## PUM1, Pumilio RNA binding family member 1 in Bos taurus [E1BE82]

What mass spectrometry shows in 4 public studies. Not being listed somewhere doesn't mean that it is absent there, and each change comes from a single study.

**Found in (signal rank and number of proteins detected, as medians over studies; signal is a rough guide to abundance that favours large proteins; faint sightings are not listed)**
* myoblasts  rank 910 of 4800 (1 study)
* MDBK cells  rank 2000 of 3100 (1 study)
* granulosa cells  rank 2400 of 4100 (1 study)
* MDBK cells (Bos taurus with Caprine alphaherpesvirus 1)  rank 2200 of 3100 (1 study)
* testis  rank 3100 of 4400 (1 study)

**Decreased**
* conventional differentiation medium vs undifferentiated myoblasts in myoblast medium — primary bovine myoblast lines derived from skeletal muscle and expanded in culture — 1.5x (n=2)